## Arabidopsis thaliana ACH2 Acyl-CoA hydrolase 2

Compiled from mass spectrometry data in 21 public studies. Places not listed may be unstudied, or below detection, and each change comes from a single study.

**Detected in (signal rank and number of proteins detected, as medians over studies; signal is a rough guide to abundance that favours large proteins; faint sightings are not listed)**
- seed: rank 2400 of 7800 (1 study)
- leaf epidermis: rank 1700 of 3700 (1 study)
- leaf epidermis (Arabidopsis thaliana with Fusarium graminearum): rank 1800 of 3600 (1 study)
- root: rank 2600 of 7100 (4 studies, 1900 to 5000)
- rosette: rank 2400 of 4600 (2 studies, 2200 to 2600)
- mature pollen: rank 2400 of 3700 (1 study)
- whole plant: rank 2900 of 4900 (3 studies, 2600 to 7100)
- seedling: rank 3000 of 5400 (5 studies, 2300 to 4200)
- leaf: rank 3000 of 4300 (1 study)

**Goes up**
- seeds of Arabidopsis thaliana accession Cvi-0 vs seeds of Arabidopsis thaliana accession Col-0 | Cvi-0 vs Col-0, imbibed seeds, polysomal fraction | 2.5x (n=3)
- Arabidopsis thaliana plants | carbon starvation vs control with carbon, in atg5 knockout | 1.7x (n=4)
- Arabidopsis thaliana plants | carbon starvation vs control with carbon, in atg7 knockout | 1.7x (n=4)

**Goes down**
- Arabidopsis thaliana suspension cell cultures | phosphate vs phosphate-starved | 2x (n=4)
- whole seedlings of Arabidopsis thaliana Col-0 grown 3 days in the dark | 72 h white light vs 0 h (etiolated) | 4x (n=3)

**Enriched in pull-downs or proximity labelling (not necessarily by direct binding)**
- streptavidin pull-downs of mitochondria from Arabidopsis thaliana root cell cultures | MTF BirA mitochondrial pull-down vs wild-type control pull-down | 2.5x (n=3)
- mRACE affinity purifications from Arabidopsis thaliana root cultures | mRACE pull-down of MTF-labelled mitochondria vs wild-type negative control, root cultures | 2.4x (n=3)